Title: Adult versus larval black soldier fly (Hermetia illucens), whole-body proteome (1 to 389 of 1169)

Whole adult black soldier flies were compared with whole larvae by label-free shotgun proteomics. During metamorphosis the larval gut, soft cuticle and body muscles are rebuilt into the adult form. The adult gains flight muscle, a hardened cuticle and sensory organs, and it feeds little.

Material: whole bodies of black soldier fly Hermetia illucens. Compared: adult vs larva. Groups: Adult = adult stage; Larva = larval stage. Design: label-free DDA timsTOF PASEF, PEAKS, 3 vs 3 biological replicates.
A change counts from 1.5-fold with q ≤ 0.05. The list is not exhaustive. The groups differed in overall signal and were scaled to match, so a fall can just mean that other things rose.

Of 2558 proteins tested, 576 were higher and 593 lower in “Adult” than in “Larva”.

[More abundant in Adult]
Gene or accession	Protein name	Fold	Replicates agreeing
XP_037910498.1	AP-2 complex subunit alpha isoform X2	1300x	2/2
XP_037915013.1	protein DEK isoform X2	1100x	3/3
XP_037904499.1	paramyosin short form isoform X2	310x	3/3
XP_037912664.1	cuticle protein 18.7	290x	3/3
XP_037902827.1	uncharacterized protein LOC119646421	200x	2/2
XP_037914146.1	long-chain-fatty-acid--CoA ligase 4 isoform X2	98x	3/3
XP_037920893.1	pro-resilin-like	78x	3/3
XP_037915467.1	coatomer subunit alpha isoform X2	62x	2/2
XP_037920043.1	cytochrome P450 4g15-like	60x	3/3
XP_037921702.1	protein stunted isoform X2	57x	3/3
XP_037905862.1	adult cuticle protein 1-like	56x	3/3
XP_037903873.1	lipase member I-like	53x	3/3
XP_037903452.1	NADH dehydrogenase [ubiquinone] iron-sulfur protein 6 mitochondrial	37x	3/3
XP_037918211.1	general odorant-binding protein 99a-like isoform X2	32x	3/3
XP_037915612.1	glycerol-3-phosphate dehydrogenase mitochondrial isoform X1	30x	3/3
XP_037915765.1	phenoloxidase-activating factor 2-like	28x	3/3
XP_037904952.1	cuticle protein 21-like	22x	3/3
XP_037906478.1	histidine triad nucleotide-binding protein 1	22x	3/3
XP_037926206.1	maltase A1-like	21x	3/3
XP_037920289.1	cytochrome P450 4g1-like	20x	3/3
XP_037919485.1	vesicle-fusing ATPase 1-like	19x	3/3
XP_037923469.1	fatty acid synthase	19x	3/3
XP_037908318.1	acetyl-CoA acetyltransferase cytosolic	19x	3/3
XP_037904386.1	calphotin-like	19x	3/3
XP_037919807.1	uncharacterized protein LOC119657119	18x	3/3
XP_037925576.1	contactin	18x	3/3
XP_037924314.1	aldehyde dehydrogenase X mitochondrial-like	17x	3/3
XP_037926243.1	protein tumorous imaginal discs mitochondrial-like isoform X1	16x	3/3
XP_037907679.1	aldo-keto reductase family 1 member B1-like	16x	3/3
XP_037912809.1	phosphoribosylformylglycinamidine synthase	15x	3/3
XP_037908687.1	multiple inositol polyphosphate phosphatase 1-like	15x	3/3
XP_037917830.1	uncharacterized protein LOC119655803	15x	3/3
XP_037906476.1	flotillin-1 isoform X5	14x	3/3
XP_037916517.1	farnesol dehydrogenase-like	14x	3/3
XP_037916237.1	esterase E4	13x	3/3
XP_037916134.1	lysozyme-like	13x	3/3
XP_037927185.1	A-kinase anchor protein 200	13x	3/3
XP_037923038.1	NADH-ubiquinone oxidoreductase subunit 8	13x	3/3
XP_037907065.1	heat shock protein 27-like	13x	3/3
XP_037917026.1	V-type proton ATPase 16 kDa proteolipid subunit	12x	3/3
XP_037919711.1	GILT-like protein 1	12x	3/3
XP_037909254.1	long-chain-fatty-acid--CoA ligase 6 isoform X2	12x	3/3
XP_037919604.1	ATP-dependent RNA helicase me31b	11x	3/3
XP_037911888.1	ATPase inhibitor A mitochondrial	11x	3/3
XP_037915835.1	retinol dehydrogenase 13-like	11x	3/3
XP_037924124.1	NADH dehydrogenase [ubiquinone] iron-sulfur protein 4 mitochondrial	11x	3/3
XP_037904529.1	ubiquitin carboxyl-terminal hydrolase 47 isoform X2	11x	3/3
XP_037915768.1	probable isocitrate dehydrogenase	9.2x	3/3
XP_037921238.1	aminoacylase-1-like	9.1x	3/3
XP_037921039.1	isocitrate dehydrogenase	8.9x	3/3
XP_037913768.1	ferrochelatase mitochondrial	8.9x	3/3
XP_037910149.1	glutamyl aminopeptidase-like isoform X1	8.7x	3/3
XP_037926733.1	nascent polypeptide-associated complex subunit alpha	8.5x	3/3
XP_037921227.1	complex I assembly factor ACAD9 mitochondrial	8.5x	3/3
XP_037912251.1	succinate dehydrogenase [ubiquinone] cytochrome b small subunit mitochondrial	8.2x	3/3
XP_037922244.1	tropomyosin-2 isoform X2	8.2x	3/3
XP_037914593.1	pyruvate dehydrogenase phosphatase regulatory subunit mitochondrial	8.1x	3/3
XP_037909514.1	CD109 antigen	7.8x	3/3
XP_037910875.1	general odorant-binding protein 99a-like	7.7x	3/3
XP_037919069.1	probable methylthioribulose-1-phosphate dehydratase	7.6x	3/3
XP_037924200.1	peroxiredoxin-5 mitochondrial	7.6x	3/3
XP_037924448.1	elongation factor 1-alpha 2	7.6x	3/3
XP_037914700.1	uncharacterized protein LOC119653773	7.5x	3/3
XP_037913490.1	C-terminal-binding protein isoform X3	7.1x	3/3
XP_037904247.1	RNA-binding protein lark	7.1x	3/3
XP_037925442.1	phosphate carrier protein mitochondrial	7x	3/3
XP_037906384.1	NADH dehydrogenase [ubiquinone] 1 alpha subcomplex subunit 5	6.9x	3/3
XP_037911153.1	trifunctional purine biosynthetic protein adenosine-3 isoform X2	6.8x	3/3
XP_037906920.1	glycerol-3-phosphate phosphatase-like	6.8x	3/3
XP_037915606.1	damage-control phosphatase ARMT1-like	6.6x	3/3
XP_037903759.1	NADH dehydrogenase [ubiquinone] 1 subunit C2	6.4x	3/3
XP_037911993.1	protein aubergine	6.3x	3/3
XP_037906227.1	probable aconitate hydratase mitochondrial	6.2x	3/3
XP_037919727.1	signal peptidase complex subunit 1	6.2x	3/3
XP_037904703.1	uncharacterized protein LOC119647691	6x	3/3
XP_037905853.1	cuticle protein-like	5.9x	3/3
XP_037923259.1	actin-related protein 1	5.9x	3/3
XP_037924450.1	14-3-3 protein zeta isoform X1	5.8x	3/3
XP_037905738.1	larval serum protein 1 gamma chain-like	5.8x	3/3
XP_037903042.1	3-hydroxyacyl-CoA dehydrogenase type-2	5.8x	3/3
XP_037910602.1	NADP-dependent malic enzyme	5.6x	3/3
XP_037913748.1	sushi von Willebrand factor type A EGF and pentraxin domain-containing protein 1 isoform X3	5.4x	3/3
XP_037923061.1	general vesicular transport factor p115	5.4x	3/3
XP_037911394.1	prothymosin alpha-A-like	5.3x	3/3
XP_037913419.1	dynamin-1-like protein isoform X2	5.3x	3/3
XP_037911842.1	26S proteasome regulatory subunit 6A-B	5.2x	3/3
XP_037911845.1	cytochrome c oxidase subunit 4 isoform 1 mitochondrial	5.2x	3/3
XP_037915262.1	proline dehydrogenase 1 mitochondrial isoform X3	5.1x	3/3
XP_037909639.1	carnitine O-acetyltransferase-like isoform X2	5.1x	2/2
XP_037926566.1	alpha alpha-trehalose-phosphate synthase	5.1x	3/3
XP_037912516.1	probable chitinase 2	5x	3/3
XP_037911135.1	uncharacterized protein LOC119651572	5x	3/3
XP_037913090.1	synaptic functional regulator FMR1 isoform X2	4.9x	3/3
XP_037922195.1	uncharacterized protein LOC119658684	4.9x	3/3
XP_037926798.1	uncharacterized protein LOC119661503 partial	4.8x	3/3
XP_037907128.1	39S ribosomal protein L39 mitochondrial	4.8x	3/3
XP_037921909.1	peptidyl-prolyl cis-trans isomerase	4.8x	3/3

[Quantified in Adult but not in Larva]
Gene or accession	Protein	Replicates detected
XP_037926927.1	general odorant-binding protein 99a-like	3/3
XP_037923695.1	neurofilament heavy polypeptide-like	3/3
XP_037910942.1	tubulin beta chain-like	3/3
XP_037913963.1	mucin-12-like	3/3
XP_037926818.1	titin-like	3/3
XP_037905492.1	ATP-citrate synthase isoform X1	3/3
XP_037906875.1	endocuticle structural protein SgAbd-6-like	3/3
XP_037925507.1	lamin Dm0-like isoform X1	3/3
XP_037922703.1	endocuticle structural glycoprotein SgAbd-2-like	3/3
XP_037919057.1	amidophosphoribosyltransferase-like	3/3
XP_037903729.1	neither inactivation nor afterpotential protein C	3/3
XP_037927093.1	probable salivary secreted peptide	3/3
XP_037916629.1	uncharacterized protein LOC119655026	3/3
XP_037916329.1	dynamin-like 120 kDa protein mitochondrial isoform X3	3/3
XP_037903867.1	serine/threonine-protein phosphatase PP2A 65 kDa regulatory subunit isoform X1	3/3
XP_037921517.1	uncharacterized protein LOC119658293	3/3
XP_037916642.1	chymotrypsin-1-like	3/3
XP_037924072.1	uncharacterized protein LOC119659847	3/3
XP_037925255.1	succinate--CoA ligase	3/3
XP_037914587.1	pyruvate dehydrogenase E1 component subunit alpha mitochondrial-like isoform X1	3/3
XP_037908846.1	digestive cysteine proteinase 2-like	3/3
XP_037919713.1	protein starmaker-like	3/3
XP_037910970.1	sarcoplasmic calcium-binding protein alpha-B and -A chains	3/3
XP_037911564.1	uncharacterized protein LOC119651839	3/3
XP_037922547.1	translation initiation factor IF-2	3/3
XP_037906323.1	uncharacterized protein LOC119648625	3/3
XP_037914284.1	actin indirect flight muscle	3/3
XP_037906112.1	glycine-rich cell wall structural protein 1.0-like	3/3
XP_037923126.1	putative odorant-binding protein A10	3/3
XP_037926527.1	adult cuticle protein 1-like	3/3
XP_037907277.1	glutathione S-transferase 1-like	3/3
XP_037921479.1	chitotriosidase-1-like	3/3
XP_037926799.1	farnesol dehydrogenase-like	3/3
XP_037903870.1	lipase member H-A-like isoform X2	3/3
XP_037912614.1	adhesive plaque matrix protein isoform X4	3/3
XP_037906324.1	uncharacterized protein LOC119648626	3/3
XP_037911070.1	acylphosphatase-2	3/3
XP_037902989.1	uncharacterized protein LOC119646570	3/3
XP_037920414.1	vitellogenin-2-like	3/3
XP_037926376.1	adult cuticle protein 1-like isoform X1	3/3
XP_037926377.1	uncharacterized protein LOC119661224 isoform X2	3/3
XP_037907644.1	retinin-like	3/3
XP_037912386.1	chymotrypsin-1-like	3/3
XP_037919946.1	protein CTLA-2-beta-like	3/3
XP_037906033.1	probable glutamate--tRNA ligase mitochondrial isoform X2	3/3
XP_037907875.1	flightin isoform X2	3/3
XP_037908492.1	cuticle protein 8-like	3/3
XP_037921883.1	uncharacterized protein LOC119658492	3/3
XP_037913560.1	peroxisomal multifunctional enzyme type 2-like	3/3
XP_037903889.1	pancreatic triacylglycerol lipase-like	3/3
XP_037912616.1	larval cuticle protein F1-like	3/3
XP_037911269.1	titin isoform X3	3/3
XP_037926375.1	uncharacterized protein LOC119661223	3/3
XP_037921133.1	pancreatic triacylglycerol lipase	3/3
XP_037919438.1	thioredoxin domain-containing protein 5 homolog isoform X1	3/3
XP_037915175.1	acetyl-CoA carboxylase isoform X2	3/3
XP_037924145.1	tachykinins isoform X1	3/3
XP_037922614.1	MICOS complex subunit Mic10-like isoform X2	3/3
XP_037912980.1	cuticle protein 19.8-like	3/3
XP_037916923.1	protein hu-li tai shao isoform X1	3/3
XP_037905337.1	cold shock domain-containing protein CG9705	3/3
XP_037925398.1	sodium- and chloride-dependent GABA transporter 1	3/3
XP_037911096.1	ATP synthase mitochondrial F1 complex assembly factor 1	3/3
XP_037916802.1	NADH dehydrogenase [ubiquinone] 1 beta subcomplex subunit 8 mitochondrial	3/3
XP_037907720.1	retinin-like	3/3
XP_037912877.1	uncharacterized protein LOC119652678	3/3
XP_037916487.1	insulin-like growth factor 2 mRNA-binding protein 3 isoform X4	3/3
XP_037913003.1	larval cuticle protein A2B-like	3/3
XP_037918212.1	general odorant-binding protein 99a-like isoform X3	3/3
XP_037916424.1	pupal cuticle protein C1B-like	3/3
XP_037916518.1	histone H1-like	3/3
XP_037920555.1	vitellogenin-3-like	3/3
XP_037912201.1	chymotrypsin-like	3/3
XP_037909351.1	papilin isoform X1	3/3
XP_037908959.1	glutamate decarboxylase	3/3
XP_037922215.1	larval cuticle protein LCP-30-like isoform X2	3/3
XP_037919935.1	myosin light chain alkali isoform X1	3/3
XP_037907783.1	ATP-dependent RNA helicase dbp2-like	3/3
XP_037920505.1	cuticle protein 16.5	3/3
XP_037907839.1	phosrestin-1	3/3
XP_037922968.1	ATP-dependent Clp protease ATP-binding subunit clpX-like mitochondrial	3/3
XP_037920590.1	uncharacterized protein LOC119657649 isoform X2	3/3
XP_037911945.1	uncharacterized protein LOC119652079	3/3
XP_037919527.1	39S ribosomal protein L3 mitochondrial	3/3
XP_037904629.1	vanin-like protein 1	3/3
XP_037909881.1	proline-rich protein 4	3/3
XP_037915953.1	microtubule-associated protein futsch isoform X4	3/3
XP_037927024.1	uncharacterized protein LOC119661662	3/3
XP_037912631.1	complexin isoform X2	3/3
XP_037926142.1	ankyrin-3 isoform X1	3/3
XP_037905974.1	cytosol aminopeptidase-like	3/3
XP_037923795.1	farnesol dehydrogenase-like	3/3
XP_037907680.1	1 5-anhydro-D-fructose reductase-like	3/3
XP_037925192.1	serine/arginine repetitive matrix protein 1 isoform X6	3/3
XP_037916093.1	SET domain-containing protein SmydA-8	3/3
XP_037905700.1	39S ribosomal protein L15 mitochondrial	3/3
XP_037907352.1	trypsin alpha-3-like	3/3

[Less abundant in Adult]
Id	Protein	Fold	Replicates agreeing
XP_037922574.1	aspartyl/asparaginyl beta-hydroxylase isoform X3	970x	2/2
XP_037917073.1	basement membrane-specific heparan sulfate proteoglycan core protein isoform X2	790x	3/3
XP_037905281.1	flexible cuticle protein 12-like	770x	2/2
XP_037914314.1	alpha-amylase A-like	660x	3/3
XP_037926819.1	protein SCO1 homolog mitochondrial	390x	3/3
XP_037914195.1	maltase A3-like isoform X1	190x	2/2
XP_037920000.1	endocuticle structural glycoprotein SgAbd-8-like	110x	3/3
XP_037908389.1	aldo-keto reductase family 1 member B1-like	99x	2/2
XP_037916611.1	general odorant-binding protein 99a-like	94x	3/3
XP_037916291.1	uncharacterized protein LOC119654807	60x	2/2
XP_037921259.1	pupal cuticle protein Edg-78E-like	59x	3/3
XP_037903421.1	D-2-hydroxyglutarate dehydrogenase mitochondrial isoform X1	58x	3/3
XP_037921615.1	pupal cuticle protein Edg-78E-like	49x	3/3
XP_037905338.1	acetyl-coenzyme A synthetase	48x	3/3
XP_037905279.1	endocuticle structural protein SgAbd-6-like	39x	2/2
XP_037925060.1	probable fatty acid-binding protein	35x	3/3
XP_037919689.1	aminopeptidase N-like	31x	3/3
XP_037916575.1	cuticle protein	30x	3/3
XP_037910085.1	fructose-1 6-bisphosphatase 1 isoform X2	29x	3/3
XP_037913978.1	trehalase isoform X3	23x	3/3
XP_037916521.1	general odorant-binding protein 99b-like	23x	3/3
XP_037927100.1	chitinase-3-like protein 1	22x	3/3
XP_037922731.1	inactive serine protease scarface	21x	3/3
XP_037915880.1	general odorant-binding protein 99a-like	20x	2/2
XP_037916094.1	general odorant-binding protein 99b-like	20x	3/3
XP_037920393.1	probable cytochrome P450 6d5	19x	3/3
XP_037908165.1	pupal cuticle protein Edg-78E-like	18x	3/3
XP_037913182.1	N-acetylneuraminate lyase-like	18x	3/3
XP_037921197.1	vitellogenin-2-like	18x	3/3
XP_037911198.1	phosphotriesterase-related protein-like	18x	3/3
XP_037914313.1	phosphoenolpyruvate carboxykinase	18x	3/3
XP_037917359.1	alpha-amylase 1-like isoform X1	18x	3/3
XP_037919331.1	protein obstructor-E isoform X1	17x	3/3
XP_037918187.1	argininosuccinate synthase	17x	3/3
XP_037907686.1	methanethiol oxidase-like	16x	3/3
XP_037906001.1	pupal cuticle protein Edg-78E-like	16x	3/3
XP_037924064.1	homocysteine S-methyltransferase 1-like isoform X3	15x	3/3
XP_037920398.1	larval cuticle protein LCP-22-like	15x	3/3
XP_037912865.1	putative hydroxypyruvate isomerase	14x	3/3
XP_037905278.1	endocuticle structural protein SgAbd-6-like	14x	3/3
XP_037904955.1	tubulin polymerization-promoting protein homolog isoform X2	14x	3/3
XP_037920105.1	membrane alanyl aminopeptidase isoform X2	13x	3/3
XP_037908355.1	rutC family protein UK114 isoform X1	13x	3/3
XP_037917727.1	esterase FE4-like	12x	3/3
XP_037907727.1	larval cuticle protein A3A-like	12x	3/3
XP_037919936.1	myosin light chain alkali isoform X2	12x	3/3
XP_037908461.1	dehydrogenase/reductase SDR family member 4-like	12x	2/2
XP_037926749.1	lambda-crystallin homolog	11x	3/3
XP_037906303.1	uncharacterized protein LOC119648606	11x	3/3
XP_037917553.1	phenoloxidase-activating factor 2-like	10x	2/2
XP_037922386.1	hemolymph trypsin inhibitor B-like	10x	2/2
XP_037913925.1	uncharacterized protein LOC119653420	10x	3/3
XP_037909382.1	MICOS complex subunit Mic60 isoform X3	10x	3/3
XP_037921207.1	troponin C-like	10x	3/3
XP_037910598.1	larval serum protein 2-like	9.8x	3/3
XP_037912214.1	cytochrome b5-related protein-like	9.7x	2/2
XP_037916847.1	transferrin-like	9.7x	3/3
XP_037922217.1	phenoloxidase 2-like	9.2x	2/2
XP_037909822.1	mitochondrial dicarboxylate carrier isoform X2	8.3x	3/3
XP_037915565.1	inositol-3-phosphate synthase	7.9x	3/3
XP_037910898.1	aminopeptidase N-like	7.3x	3/3
XP_037908552.1	aldo-keto reductase family 1 member B7-like	7.2x	3/3
XP_037922129.1	calcium/calmodulin-dependent protein kinase kinase 1	7.2x	2/2
XP_037924818.1	L-galactose dehydrogenase-like	7.1x	2/2
XP_037910093.1	protein D3-like isoform X1	7.1x	3/3
XP_037908442.1	vanin-like protein 1	7x	2/2
XP_037902838.1	deoxyribose-phosphate aldolase	7x	3/3
XP_037918306.1	cytochrome P450 4d2-like	7x	2/2
XP_037918330.1	general odorant-binding protein 99a-like	6.9x	3/3
XP_037923388.1	protein eiger isoform X2	6.9x	2/2
XP_037914738.1	reticulon-1-A isoform X4	6.5x	3/3
XP_037923075.1	ubiquitin-like modifier-activating enzyme ATG7	6.5x	2/2
XP_037903000.1	cytochrome P450 6a8-like	6.3x	2/2
XP_037914921.1	cysteine--tRNA ligase cytoplasmic	6.2x	3/3
XP_037906505.1	ctenidin-3-like	6.2x	3/3
XP_037921146.1	CD109 antigen-like isoform X4	5.8x	3/3
XP_037916437.1	extracellular superoxide dismutase	5.7x	3/3
XP_037917860.1	general odorant-binding protein 99b-like	5.6x	3/3
XP_037917851.1	uncharacterized protein LOC119655818	5.5x	3/3
XP_037908350.1	signal peptidase complex subunit 3	5.4x	3/3
XP_037907072.1	FGGY carbohydrate kinase domain-containing protein	5.3x	2/2
XP_037912604.1	uncharacterized protein LOC119652493	5.2x	3/3
XP_037920099.1	dihydropyrimidine dehydrogenase	5.1x	3/3
XP_037926574.1	lipid storage droplets surface-binding protein 1	5.1x	3/3
XP_037913249.1	cytochrome b5-related protein-like	5.1x	3/3
XP_037907834.1	glutactin-like	5x	3/3
XP_037924504.1	dehydrogenase/reductase SDR family member 7	4.8x	3/3
XP_037907782.1	spectrin alpha chain isoform X4	4.8x	2/2
XP_037920684.1	regucalcin-like isoform X3	4.8x	3/3
XP_037903311.1	L-xylulose reductase-like	4.7x	3/3
XP_037905550.1	importin-7	4.7x	3/3
XP_037914331.1	probable peroxisomal acyl-coenzyme A oxidase 1	4.7x	3/3
XP_037915464.1	protein ROP isoform X2	4.7x	3/3
XP_037923210.1	putative tricarboxylate transport protein mitochondrial	4.6x	3/3
XP_037919800.1	endocuticle structural glycoprotein SgAbd-1-like	4.6x	3/3
XP_037903728.1	probable cytochrome P450 308a1	4.6x	3/3
XP_037912834.1	ferritin subunit	4.5x	3/3

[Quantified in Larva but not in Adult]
Gene or accession	Protein	Replicates detected
XP_037910297.1	uncharacterized protein LOC119651046 isoform X1	3/3
XP_037917707.1	spectrin beta chain isoform X11	3/3
XP_037913598.1	uncharacterized protein LOC119653138	3/3
XP_037913195.1	uncharacterized protein LOC119652895	3/3
XP_037919971.1	pupal cuticle protein-like	3/3
XP_037922689.1	endocuticle structural glycoprotein SgAbd-9-like	3/3
XP_037906417.1	pupal cuticle protein Edg-78E-like	3/3
XP_037913001.1	larval cuticle protein A2B-like	3/3
XP_037909880.1	fibroin heavy chain-like	3/3
XP_037916201.1	trypsin delta-like	3/3
XP_037916925.1	protein hu-li tai shao isoform X2	3/3
XP_037925153.1	peptidoglycan-recognition protein LB-like	3/3
XP_037906787.1	brachyurin-like	3/3
XP_037921382.1	larval cuticle protein LCP-30-like	3/3
XP_037921696.1	troponin I isoform X12	3/3
XP_037907194.1	spidroin-1-like	3/3
XP_037907158.1	cuticle protein 16.5-like	3/3
XP_037916838.1	general odorant-binding protein 99a-like	3/3
XP_037915167.1	acetyl-CoA carboxylase isoform X1	3/3
XP_037908331.1	pupal cuticle protein Edg-78E-like	3/3
XP_037920054.1	endocuticle structural glycoprotein SgAbd-2-like	3/3
XP_037920001.1	aminopeptidase N-like isoform X1	3/3
XP_037903868.1	serine/threonine-protein phosphatase PP2A 65 kDa regulatory subunit isoform X2	3/3
XP_037902572.1	neuropeptide-like protein 32	3/3
XP_037903065.1	glucose dehydrogenase	3/3
XP_037912998.1	larval cuticle protein A2B-like	3/3
XP_037905506.1	ATP-citrate synthase isoform X2	3/3
XP_037924026.1	endocuticle structural glycoprotein SgAbd-2-like	3/3
XP_037903310.1	barrier-to-autointegration factor-like	3/3
XP_037916330.1	dynamin-like 120 kDa protein mitochondrial isoform X4	3/3
XP_037913124.1	microtubule-associated protein RP/EB family member 1 isoform X4	3/3
XP_037911013.1	uncharacterized protein LOC119651475	3/3
XP_037919741.1	fibroin heavy chain-like	3/3
XP_037915358.1	D-aspartate oxidase	3/3
XP_037910301.1	uncharacterized protein LOC119651048	3/3
XP_037917075.1	glucose dehydrogenase	3/3
XP_037923649.1	ejaculatory bulb-specific protein 3-like	3/3
XP_037908912.1	ice-structuring glycoprotein-like	3/3
XP_037919986.1	pupal cuticle protein-like	3/3
XP_037925149.1	peptidoglycan-recognition protein LB-like isoform X1	3/3
XP_037909168.1	pupal cuticle protein Edg-78E-like	3/3
XP_037910274.1	skin secretory protein xP2-like	3/3
XP_037920191.1	aminopeptidase N-like	3/3
XP_037910649.1	uncharacterized protein LOC119651242	3/3
XP_037915990.1	muscle M-line assembly protein unc-89 isoform X1	3/3
XP_037927155.1	uncharacterized protein LOC119661757	3/3
XP_037910298.1	uncharacterized protein LOC119651046 isoform X2	3/3
XP_037903442.1	uncharacterized protein LOC119646882 isoform X3	3/3
XP_037912367.1	cytosolic 10-formyltetrahydrofolate dehydrogenase	3/3
XP_037904354.1	TOM1-like protein 2 isoform X3	3/3
XP_037913561.1	uncharacterized protein LOC119653111	3/3
XP_037909482.1	metal transporter CNNM4 isoform X2	3/3
XP_037908117.1	UDP-glucosyltransferase 2-like	3/3
XP_037906926.1	uncharacterized protein LOC119649038	3/3
XP_037919965.1	endocuticle structural glycoprotein SgAbd-1-like	3/3
XP_037912951.1	uncharacterized protein LOC119652725	3/3
XP_037920184.1	fibroin heavy chain-like	3/3
XP_037926348.1	uncharacterized protein LOC119661198	3/3
XP_037925508.1	lamin Dm0-like isoform X2	3/3
XP_037924309.1	retinal dehydrogenase 1-like	3/3
XP_037915916.1	lysozyme 1-like	3/3
XP_037916020.1	lipase member H-A-like	3/3
XP_037921451.1	uncharacterized protein LOC119658249	3/3
XP_037904532.1	uncharacterized protein LOC119647590	3/3
XP_037922948.1	sorbitol dehydrogenase-like isoform X2	3/3
XP_037903683.1	probable cytochrome P450 6a13	3/3
XP_037926316.1	alcohol dehydrogenase 2-like	3/3
XP_037910094.1	protein D2-like isoform X2	3/3
XP_037903915.1	uncharacterized protein LOC119647179	3/3
XP_037921753.1	uncharacterized protein LOC119658427	3/3
XP_037906234.1	serine protease 53-like	3/3
XP_037914716.1	trypsin beta-like	3/3
XP_037920035.1	pupal cuticle protein Edg-78E-like	3/3
XP_037921331.1	uncharacterized protein LOC119658134	3/3
XP_037912605.1	beta-galactosidase-like	3/3
XP_037906233.1	transmembrane protease serine 9-like	3/3
XP_037920613.1	eukaryotic translation initiation factor 3 subunit G-1 isoform X2	3/3
XP_037920516.1	phosphatidylinositol-3-phosphatase SAC1	3/3
XP_037924191.1	fibrinogen alpha chain-like	3/3
XP_037906714.1	pupal cuticle protein Edg-78E-like	3/3
XP_037906759.1	flexible cuticle protein 12-like	3/3
XP_037926051.1	plasma membrane calcium-transporting ATPase 3 isoform X7	3/3
XP_037916250.1	uncharacterized protein LOC119654753	3/3
XP_037921468.1	uncharacterized protein LOC119658255	3/3
XP_037920921.1	glycine-rich cell wall structural protein-like	3/3
XP_037914588.1	pyruvate dehydrogenase E1 component subunit alpha mitochondrial-like isoform X2	3/3
XP_037919961.1	endocuticle structural glycoprotein SgAbd-1-like	3/3
XP_037915231.1	transmembrane protease serine 9-like	3/3
XP_037924917.1	uncharacterized protein LOC119660439 isoform X1	3/3
XP_037913552.1	eukaryotic translation initiation factor 5B-like	3/3
XP_037913359.1	uncharacterized protein LOC119653003	3/3
XP_037923068.1	charged multivesicular body protein 4c isoform X2	3/3
XP_037923078.1	mucin-5AC isoform X2	3/3
XP_037906351.1	uncharacterized protein LOC119648650	3/3
XP_037903253.1	uncharacterized protein LOC119646744	3/3
XP_037910429.1	probable multidrug resistance-associated protein lethal(2)03659	3/3
XP_037926615.1	juvenile hormone epoxide hydrolase 1-like isoform X3	3/3
XP_037907325.1	cuticle protein 16.5-like	3/3

Several digestive enzymes are lower in adults, including alpha-amylase, a maltase and trehalase, as are a larval cuticle protein and most pupal cuticle proteins. Adults show more paramyosin, pro-resilin, an adult cuticle protein and cytochrome P450 4G enzymes, which make cuticular hydrocarbons. Much of the difference reflects features unique to the feeding larva, so eggs resemble adults on many of these proteins.